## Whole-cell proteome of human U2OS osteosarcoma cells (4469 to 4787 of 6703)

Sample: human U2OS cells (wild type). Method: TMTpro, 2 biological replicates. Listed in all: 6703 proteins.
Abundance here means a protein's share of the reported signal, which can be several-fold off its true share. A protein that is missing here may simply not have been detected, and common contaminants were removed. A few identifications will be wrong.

Very-long-chain (3R)-3-hydroxyacyl-CoA dehydratase 2 (HACD2): 33 ppm; Mannose-P-dolichol utilization defect 1 protein (MPDU1): 33 ppm; Partner of Y14 and mago (PYM1): 33 ppm; GPN-loop GTPase 1 (GPN1): 33 ppm; 1-acyl-sn-glycerol-3-phosphate acyltransferase beta (AGPAT2): 33 ppm; E3 ubiquitin-protein ligase RNF113A (RNF113A): 33 ppm; Transcriptional adapter 3 (TADA3): 33 ppm; Serine/threonine-protein kinase RIO2 (RIOK2): 33 ppm; Charged multivesicular body protein 2a (CHMP2A): 33 ppm; E3 ubiquitin-protein ligase CBL (CBL): 33 ppm; dCTP pyrophosphatase 1 (DCTPP1): 33 ppm; Pleckstrin homology domain-containing family A member 7 (PLEKHA7): 33 ppm; DNA excision repair protein ERCC-6 (ERCC6): 33 ppm; Coiled-coil domain-containing protein 137 (CCDC137): 33 ppm; Serine/threonine-protein kinase 38-like (STK38L): 33 ppm; Protein argonaute-3 (AGO3): 33 ppm; Chronophin (PDXP): 33 ppm; Delta-aminolevulinic acid dehydratase (ALAD): 33 ppm; 6-phosphofructo-2-kinase/fructose-2,6-bisphosphatase 3 (PFKFB3): 33 ppm.
Forkhead box protein K2 (FOXK2): 33 ppm; CD70 antigen (CD70): 33 ppm; Amyloid beta precursor protein binding family B member 1 (APBB1): 33 ppm; Cytochrome b5 type B (CYB5B): 33 ppm; Evolutionarily conserved signaling intermediate in Toll pathway, mitochondrial (ECSIT): 33 ppm; Sodium- and chloride-dependent taurine transporter (SLC6A6): 33 ppm; Long-chain fatty acid transport protein 1 (SLC27A1): 33 ppm; RNA binding motif protein, X-linked-like-1 (RBMXL1): 33 ppm; Hippocalcin-like protein 1 (HPCAL1): 33 ppm; Neuralized-like protein 4 (NEURL4): 33 ppm; Beta-arrestin-2 (ARRB2): 33 ppm; Conserved oligomeric Golgi complex subunit 8 (COG8): 33 ppm; Multivesicular body subunit 12A (MVB12A): 33 ppm; LIM domain kinase 1 (LIMK1): 33 ppm; Cytochrome c oxidase assembly factor 1 homolog (COA1): 33 ppm; Mitochondrial transcription rescue factor 1 (MTRES1): 33 ppm; Protein FAM234A (FAM234A): 32 ppm; Esterase OVCA2 (OVCA2): 32 ppm; Alpha-1,2-mannosyltransferase ALG9 (ALG9): 32 ppm.
Large ribosomal subunit protein mL43 (MRPL43): 32 ppm; Hydroxyacylglutathione hydrolase, mitochondrial (HAGH): 32 ppm; Glycerol-3-phosphate acyltransferase 1, mitochondrial (GPAM): 32 ppm; Protein GOLM2 (GOLM2): 32 ppm; Protein phosphatase Slingshot homolog 1 (SSH1): 32 ppm; Elongin-C (ELOC): 32 ppm; Ubiquitin-associated protein 1 (UBAP1): 32 ppm; BLOC-2 complex member HPS3 (HPS3): 32 ppm; Pentatricopeptide repeat-containing protein 2, mitochondrial (PTCD2): 32 ppm; Tyrosine-protein phosphatase non-receptor type 2 (PTPN2): 32 ppm; Receptor expression-enhancing protein 6 (REEP6): 32 ppm; Steroid receptor RNA activator 1 (SRA1): 32 ppm; Microfibrillar-associated protein 1 (MFAP1): 32 ppm; Microprocessor complex subunit DGCR8 (DGCR8): 32 ppm; NADH dehydrogenase [ubiquinone] iron-sulfur protein 6, mitochondrial (NDUFS6): 32 ppm; Plakophilin-2 (PKP2): 32 ppm; Quinone oxidoreductase PIG3 (TP53I3): 32 ppm; Phosphatidylglycerophosphatase and protein-tyrosine phosphatase 1 (PTPMT1): 32 ppm; Dehydrogenase/reductase SDR family member 7B (DHRS7B): 32 ppm.
Membrane-associated guanylate kinase, WW and PDZ domain-containing protein 3 (MAGI3): 32 ppm; Phosphatidylinositol 5-phosphate 4-kinase type-2 beta (PIP4K2B): 32 ppm; Lysine-specific histone demethylase 2 (KDM1B): 32 ppm; TLC domain-containing protein 1 (TLCD1): 32 ppm; Deoxyhypusine hydroxylase (DOHH): 32 ppm; Paladin (PALD1): 32 ppm; Retinoic acid receptor RXR-alpha (RXRA): 32 ppm; Rab-like protein 3 (RABL3): 32 ppm; Centromere protein I (CENPI): 32 ppm; Dual serine/threonine and tyrosine protein kinase (DSTYK): 32 ppm; Glycolipid transfer protein (GLTP): 32 ppm; Serine/threonine-protein kinase 17B (STK17B): 32 ppm; Zinc finger CCHC domain-containing protein 17 (ZCCHC17): 32 ppm; Unconventional myosin-XV (MYO15A): 32 ppm; Vacuolar protein sorting-associated protein 4A (VPS4A): 32 ppm; Rho-related GTP-binding protein RhoB (RHOB): 32 ppm; Ral GTPase-activating protein subunit alpha-1 (RALGAPA1): 32 ppm; Zinc finger protein GLI2 (GLI2): 32 ppm; TGF-beta-activated kinase 1 and MAP3K7-binding protein 2 (TAB2): 32 ppm.
Voltage-gated potassium channel subunit beta-2 (KCNAB2): 32 ppm; RNA polymerase II-associated protein 1 (RPAP1): 31 ppm; Tetraspanin-31 (TSPAN31): 31 ppm; CD82 antigen (CD82): 31 ppm; Retinoic acid receptor alpha (RARA): 31 ppm; Protein phosphatase 1 regulatory subunit 12C (PPP1R12C): 31 ppm; Protein RER1 (RER1): 31 ppm; Eukaryotic translation initiation factor 1 (EIF1): 31 ppm; 1-phosphatidylinositol 4,5-bisphosphate phosphodiesterase beta-2 (PLCB2): 31 ppm; Transforming protein RhoA (RHOA): 31 ppm; Phosphatidylinositol 3-kinase regulatory subunit alpha (PIK3R1): 31 ppm; Chromatin accessibility complex protein 1 (CHRAC1): 31 ppm; Transmembrane protein 126A (TMEM126A): 31 ppm; Cyclin-dependent kinase 8 (CDK8): 31 ppm; Centromere protein L (CENPL): 31 ppm; Nuclear distribution protein nudE homolog 1 (NDE1): 31 ppm; Small ribosomal subunit protein mS34 (MRPS34): 31 ppm; Secernin-2 (SCRN2): 31 ppm; Malonyl-CoA decarboxylase, mitochondrial (MLYCD): 31 ppm.
Exocyst complex component 6 (EXOC6): 31 ppm; Mitogen-activated protein kinase kinase kinase 2 (MAP3K2): 31 ppm; Amyloid protein-binding protein 2 (APPBP2): 31 ppm; Ubiquitin-fold modifier-conjugating enzyme 1 (UFC1): 31 ppm; Endoplasmic reticulum-Golgi intermediate compartment protein 3 (ERGIC3): 31 ppm; Ubiquitin-ribosomal protein eS31 fusion protein (RPS27A): 31 ppm; Lysine-rich nucleolar protein 1 (KNOP1): 31 ppm; Chromatin modification-related protein MEAF6 (MEAF6): 31 ppm; Cyclin-K (CCNK): 31 ppm; RNA polymerase II subunit A C-terminal domain phosphatase SSU72 (SSU72): 31 ppm; Rho-related GTP-binding protein RhoC (RHOC): 31 ppm; DNA repair protein RAD51 homolog 3 (RAD51C): 31 ppm; Kelch-like protein 9 (KLHL9): 31 ppm; Protein kinase C zeta type (PRKCZ): 31 ppm; Cathepsin Z (CTSZ): 31 ppm; Splicing factor, suppressor of white-apricot homolog (SFSWAP): 31 ppm; Bcl-2-like protein 12 (BCL2L12): 31 ppm; D-glucuronyl C5-epimerase (GLCE): 31 ppm; DCC-interacting protein 13-beta (APPL2): 31 ppm.
Transcription initiation factor TFIID subunit 1 (TAF1): 31 ppm; 2-hydroxyacyl-CoA lyase 1 (HACL1): 31 ppm; ATP synthase mitochondrial F1 complex assembly factor 2 (ATPAF2): 31 ppm; Cell cycle checkpoint protein RAD1 (RAD1): 31 ppm; Partitioning defective 6 homolog beta (PARD6B): 31 ppm; Mitogen-activated protein kinase kinase kinase 7 (MAP3K7): 31 ppm; Pre-mRNA-processing factor 39 (PRPF39): 31 ppm; PRKR-interacting protein 1 (PRKRIP1): 31 ppm; Forkhead box protein P1 (FOXP1): 30 ppm; Guanidinoacetate N-methyltransferase (GAMT): 30 ppm; RCC1-like G exchanging factor-like protein (RCC1L): 30 ppm; Ribose-phosphate pyrophosphokinase 1 (PRPS1): 30 ppm; Cytochrome b-c1 complex subunit 6, mitochondrial (UQCRH): 30 ppm; Electron transfer flavoprotein-ubiquinone oxidoreductase, mitochondrial (ETFDH): 30 ppm; EH domain-containing protein 3 (EHD3): 30 ppm; BCL2/adenovirus E1B 19 kDa protein-interacting protein 3 (BNIP3): 30 ppm; Large ribosomal subunit protein bL35m (MRPL35): 30 ppm; Mitochondrial inner membrane protein Mpv17 (MPV17): 30 ppm; Selenide, water dikinase 2 (SEPHS2): 30 ppm.
GATOR1 complex protein NPRL3 (NPRL3): 30 ppm; Trafficking protein particle complex subunit 9 (TRAPPC9): 30 ppm; Arylamine N-acetyltransferase 1 (NAT1): 30 ppm; Calcium-independent phospholipase A2-gamma (PNPLA8): 30 ppm; Bridge-like lipid transfer protein family member 3B (BLTP3B): 30 ppm; Negative regulator of P-body association (NBDY): 30 ppm; RILP-like protein 1 (RILPL1): 30 ppm; Centrosomal protein of 89 kDa (CEP89): 30 ppm; WD and tetratricopeptide repeats protein 1 (WDTC1): 30 ppm; RNA-binding protein 33 (RBM33): 30 ppm; Acyl-CoA-binding domain-containing protein 6 (ACBD6): 30 ppm; Sorting nexin-15 (SNX15): 30 ppm; Golgin subfamily A member 1 (GOLGA1): 30 ppm; 12S rRNA N(4)-cytidine methyltransferase METTL15 (METTL15): 30 ppm; Protein UXT (UXT): 30 ppm; Ankyrin repeat domain-containing protein SOWAHC (SOWAHC): 30 ppm; Cyclin-dependent kinase 5 (CDK5): 30 ppm; Leucine carboxyl methyltransferase 1 (LCMT1): 30 ppm; Polypyrimidine tract-binding protein 3 (PTBP3): 30 ppm.
ADP-ribosylation factor-like protein 6-interacting protein 4 (ARL6IP4): 30 ppm; Platelet-derived growth factor receptor beta (PDGFRB): 30 ppm; Serine/threonine-protein phosphatase 6 regulatory ankyrin repeat subunit C (ANKRD52): 30 ppm; Centrosomal protein of 78 kDa (CEP78): 30 ppm; Serine/threonine-protein phosphatase PP1-gamma catalytic subunit (PPP1CC): 30 ppm; Katanin p60 ATPase-containing subunit A1 (KATNA1): 30 ppm; Peroxisomal 2,4-dienoyl-CoA reductase [(3E)-enoyl-CoA-producing] (DECR2): 30 ppm; Ankyrin repeat domain-containing protein 13A (ANKRD13A): 30 ppm; ADP-ribosylation factor-binding protein GGA3 (GGA3): 30 ppm; Ran-binding protein 10 (RANBP10): 30 ppm; Transmembrane protein 11, mitochondrial (TMEM11): 30 ppm; E3 ubiquitin-protein transferase MAEA (MAEA): 30 ppm; Gamma-secretase subunit PEN-2 (PSENEN): 30 ppm; BTB/POZ domain-containing protein KCTD12 (KCTD12): 30 ppm; ADP-ribosylation factor-like protein 2-binding protein (ARL2BP): 30 ppm; Protein zyg-11 homolog B (ZYG11B): 30 ppm; Transcription factor TFIIIB component B'' homolog (BDP1): 30 ppm; Transmembrane protein 237 (TMEM237): 30 ppm; Neugrin (NGRN): 30 ppm.
Centrosomal protein of 85 kDa (CEP85): 30 ppm; Box C/D snoRNA protein 1 (ZNHIT6): 30 ppm; Mitotic-spindle organizing protein 1 (MZT1): 30 ppm; Serine/threonine-protein kinase Chk1 (CHEK1): 30 ppm; Alpha-1,6-mannosylglycoprotein 6-beta-N-acetylglucosaminyltransferase A (MGAT5): 30 ppm; NEDD8-conjugating enzyme Ubc12 (UBE2M): 30 ppm; Laminin subunit beta-3 (LAMB3): 30 ppm; Serine/threonine-protein kinase N1 (PKN1): 30 ppm; Dehydrogenase/reductase SDR family member 1 (DHRS1): 30 ppm; Insulin receptor substrate 1 (IRS1): 29 ppm; Spindlin-1 (SPIN1): 29 ppm; Uridine-cytidine kinase-like 1 (UCKL1): 29 ppm; Serine/threonine-protein kinase haspin (HASPIN): 29 ppm; Centrosomal protein POC5 (POC5): 29 ppm; Sodium-coupled neutral amino acid symporter 2 (SLC38A2): 29 ppm; Protein lin-9 homolog (LIN9): 29 ppm; SET domain-containing protein 9 (SETD9): 29 ppm; Coiled-coil domain-containing protein 186 (CCDC186): 29 ppm; Baculoviral IAP repeat-containing protein 2 (BIRC2): 29 ppm.
TRAF2 and NCK-interacting protein kinase (TNIK): 29 ppm; Copper-transporting ATPase 1 (ATP7A): 29 ppm; Large ribosomal subunit protein mL55 (MRPL55): 29 ppm; DNA replication complex GINS protein PSF1 (GINS1): 29 ppm; PMS1 protein homolog 1 (PMS1): 29 ppm; Nucleolar protein 16 (NOP16): 29 ppm; 55 kDa erythrocyte membrane protein (MPP1): 29 ppm; TBC domain-containing protein kinase-like protein (TBCK): 29 ppm; Methyltransferase HEMK2 (HEMK2): 29 ppm; OCIA domain-containing protein 1 (OCIAD1): 29 ppm; Mitochondrial chaperone BCS1 (BCS1L): 29 ppm; Kelch-like protein 22 (KLHL22): 29 ppm; Serine/threonine-protein kinase tousled-like 1 (TLK1): 29 ppm; Histone deacetylase 7 (HDAC7): 29 ppm; Protein PET100 homolog, mitochondrial (PET100): 29 ppm; Cytochrome c oxidase subunit 7A2, mitochondrial (COX7A2): 29 ppm; Dymeclin (DYM): 29 ppm; Protein-associating with the carboxyl-terminal domain of ezrin (SCYL3): 29 ppm; Uncharacterized protein C1orf50 (C1orf50): 29 ppm.
Endoribonuclease Dicer (DICER1): 29 ppm; Guanylate kinase (GUK1): 29 ppm; Receptor-interacting serine/threonine-protein kinase 2 (RIPK2): 29 ppm; Complex I intermediate-associated protein 30, mitochondrial (NDUFAF1): 29 ppm; Myocyte-specific enhancer factor 2D (MEF2D): 29 ppm; Chondroitin sulfate N-acetylgalactosaminyltransferase 2 (CSGALNACT2): 29 ppm; Oxysterol-binding protein 2 (OSBP2): 29 ppm; Zinc-regulated GTPase metalloprotein activator 1B (ZNG1B): 29 ppm; Coiled-coil domain-containing protein 174 (CCDC174): 29 ppm; Biotinidase (BTD): 29 ppm; Zinc finger protein 706 (ZNF706): 29 ppm; Dynein light chain Tctex-type 1 (DYNLT1): 29 ppm; Cell death regulator Aven (AVEN): 29 ppm; Microspherule protein 1 (MCRS1): 29 ppm; Zinc transporter ZIP6 (SLC39A6): 29 ppm; Cytoplasmic dynein 2 intermediate chain 2 (DYNC2I2): 29 ppm; Calcium and integrin-binding protein 1 (CIB1): 29 ppm; Tumor necrosis factor alpha-induced protein 8 (TNFAIP8): 29 ppm; Cell adhesion molecule 3 (CADM3): 29 ppm.
Protein O-mannose kinase (POMK): 29 ppm; E3 SUMO-protein ligase PIAS4 (PIAS4): 29 ppm; Protein Hikeshi (HIKESHI): 29 ppm; Ribosomal protein S6 kinase alpha-4 (RPS6KA4): 29 ppm; DnaJ homolog subfamily B member 12 (DNAJB12): 28 ppm; BTB/POZ domain-containing protein KCTD3 (KCTD3): 28 ppm; Mitochondrial carnitine/acylcarnitine carrier protein (SLC25A20): 28 ppm; Centromere protein Q (CENPQ): 28 ppm; mRNA (2'-O-methyladenosine-N(6)-)-methyltransferase (PCIF1): 28 ppm; T-cell immunomodulatory protein (ITFG1): 28 ppm; Alpha-N-acetylglucosaminidase (NAGLU): 28 ppm; Rab9 effector protein with kelch motifs (RABEPK): 28 ppm; Sodium-dependent multivitamin transporter (SLC5A6): 28 ppm; DGAT1/2-independent enzyme synthesizing storage lipids (TMEM68): 28 ppm; Vinexin (SORBS3): 28 ppm; HAUS augmin-like complex subunit 5 (HAUS5): 28 ppm; ADP-ribosylation factor-like protein 5A (ARL5A): 28 ppm; Small ribosomal subunit protein uS11m (MRPS11): 28 ppm; Carboxy-terminal domain RNA polymerase II polypeptide A small phosphatase 1 (CTDSP1): 28 ppm.
Ubiquitin carboxyl-terminal hydrolase isozyme L3 (UCHL3): 28 ppm; CD63 antigen (CD63): 28 ppm; Protein lin-54 homolog (LIN54): 28 ppm; Glutathione S-transferase theta-2B (GSTT2B): 28 ppm; Protein FRG1 (FRG1): 28 ppm; Mediator of RNA polymerase II transcription subunit 13-like (MED13L): 28 ppm; Trafficking protein particle complex subunit 6A (TRAPPC6A): 28 ppm; ATP-dependent RNA helicase DDX19B (DDX19B): 28 ppm; TERF1-interacting nuclear factor 2 (TINF2): 28 ppm; Histone-lysine N-methyltransferase SETD1A (SETD1A): 28 ppm; GATOR2 complex protein WDR59 (WDR59): 28 ppm; Short transient receptor potential channel 4-associated protein (TRPC4AP): 28 ppm; Frizzled-6 (FZD6): 28 ppm; Protein preY, mitochondrial (PYURF): 28 ppm; Exportin-6 (XPO6): 28 ppm; WW domain-containing adapter protein with coiled-coil (WAC): 28 ppm; PDZ domain-containing protein 11 (PDZD11): 28 ppm; Serine/threonine-protein kinase LATS1 (LATS1): 28 ppm; MICAL-like protein 2 (MICALL2): 28 ppm.
Proline-rich protein 11 (PRR11): 28 ppm; Sortilin (SORT1): 28 ppm; Protein WWC3 (WWC3): 28 ppm; Centrosome-associated protein CEP250 (CEP250): 28 ppm; DnaJ homolog subfamily B member 6 (DNAJB6): 28 ppm; Checkpoint protein HUS1 (HUS1): 28 ppm; Leucine-rich repeat-containing protein 42 (LRRC42): 28 ppm; Serine/threonine-protein phosphatase 2A 56 kDa regulatory subunit gamma isoform (PPP2R5C): 28 ppm; Angiomotin-like protein 2 (AMOTL2): 28 ppm; Muscleblind-like protein 1 (MBNL1): 28 ppm; Ras GTPase-activating protein 4B (RASA4B): 28 ppm; Gem-associated protein 2 (GEMIN2): 28 ppm; Proteasome assembly chaperone 1 (PSMG1): 28 ppm; Mitochondrial peptide methionine sulfoxide reductase (MSRA): 28 ppm; Flap endonuclease GEN homolog 1 (GEN1): 28 ppm; Chloride intracellular channel protein 2 (CLIC2): 28 ppm; E3 SUMO-protein ligase ZNF451 (ZNF451): 28 ppm; Interleukin-1 receptor-associated kinase 4 (IRAK4): 28 ppm; Protein RUFY3 (RUFY3): 28 ppm.
Peptidyl-tRNA hydrolase (PTRH1): 28 ppm; CUE domain-containing protein 2 (CUEDC2): 28 ppm; Protein Shroom2 (SHROOM2): 28 ppm; Pantothenate kinase 3 (PANK3): 27 ppm; WD repeat-containing protein 47 (WDR47): 27 ppm; Ras-specific guanine nucleotide-releasing factor RalGPS2 (RALGPS2): 27 ppm; Endoplasmic reticulum protein SC65 (P3H4): 27 ppm; Methionine synthase reductase (MTRR): 27 ppm; COMM domain-containing protein 7 (COMMD7): 27 ppm; Ferredoxin-2, mitochondrial (FDX2): 27 ppm; tRNA N(3)-cytidine methyltransferase METTL2B (METTL2B): 27 ppm; RNA polymerase I-specific transcription initiation factor RRN3 (RRN3): 27 ppm; Proton-coupled zinc antiporter SLC30A9, mitochondrial (SLC30A9): 27 ppm; Galactocerebrosidase (GALC): 27 ppm; Protein FAM162A (FAM162A): 27 ppm; Serine/threonine-protein kinase 24 (STK24): 27 ppm; Small COPII coat GTPase SAR1B (SAR1B): 27 ppm; Dual specificity mitogen-activated protein kinase kinase 7 (MAP2K7): 27 ppm; CCR4-NOT transcription complex subunit 2 (CNOT2): 27 ppm.
Hamartin (TSC1): 27 ppm; 2-aminoethanethiol dioxygenase (ADO): 27 ppm; SH2/SH3 adapter protein NCK1 (NCK1): 27 ppm; Centromere-associated protein E (CENPE): 27 ppm; Ubiquitin-conjugating enzyme E2 H (UBE2H): 27 ppm; Proteasome assembly chaperone 3 (PSMG3): 27 ppm; AF4/FMR2 family member 4 (AFF4): 27 ppm; Sorting nexin-21 (SNX21): 27 ppm; Paralemmin-1 (PALM): 27 ppm; Transmembrane protein 222 (TMEM222): 27 ppm; Prostate tumor-overexpressed gene 1 protein (PTOV1): 27 ppm; Protein jagunal homolog 1 (JAGN1): 27 ppm; Vacuolar protein sorting-associated protein 11 homolog (VPS11): 27 ppm; Seizure 6-like protein 2 (SEZ6L2): 27 ppm; Serine/threonine-protein phosphatase 2A catalytic subunit beta isoform (PPP2CB): 27 ppm.